# FAM133A (Protein FAM133A) in Homo sapiens

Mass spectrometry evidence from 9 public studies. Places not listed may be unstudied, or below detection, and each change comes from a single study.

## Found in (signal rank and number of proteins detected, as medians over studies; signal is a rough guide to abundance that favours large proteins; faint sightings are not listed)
* HT-29 cells; rank 4200 of 9400 (2 studies, 3300 to 5000)
* HMy2.C1R cells; rank 4200 of 7700 (1 study)
* NCI-H929 cells; rank 4500 of 8500 (1 study)

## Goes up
* FBL knockdown vs scrambled control, 96 h, in cultured human cells: 1.4-fold (n=3)
* day 8 vs day 0 of neuronal differentiation, in H9 human embryonic stem cells differentiating into induced neurons by NGN2 induction: 1.7-fold (n=2)
* day 10 vs day 0 of neuronal differentiation, in H9 human embryonic stem cells differentiating into induced neurons by NGN2 induction: 1.9-fold (n=2)
* day 12 vs day 0 of neuronal differentiation, in H9 human embryonic stem cells differentiating into induced neurons by NGN2 induction: 1.8-fold (n=2)
* IFN-γ (48 h) vs no IFN-γ, both with negative control siRNA, in human NCI-H1944 lung adenocarcinoma cells: 1.5-fold (n=3)

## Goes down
* EBV infection (2 days) vs uninfected, in primary B cells isolated from human peripheral blood and cultured: 1.4-fold (n=3)
* EBV infection (4 days) vs uninfected, in primary B cells isolated from human peripheral blood and cultured: 1.7-fold (n=3)
* EBV infection (7 days) vs uninfected, in primary B cells isolated from human peripheral blood and cultured: 1.7-fold (n=3)
* EBV infection (14 days) vs uninfected, in primary B cells isolated from human peripheral blood and cultured: 1.6-fold (n=3)
* EBV infection (28 days) vs uninfected, in primary B cells isolated from human peripheral blood and cultured: 2-fold (n=3)
* ATP6V1E1 knockdown vs non-targeting control, in lysosomes isolated by Lyso-IP from human K562 CRISPRi cells (total lysosomal extract): 3.8-fold (n=3)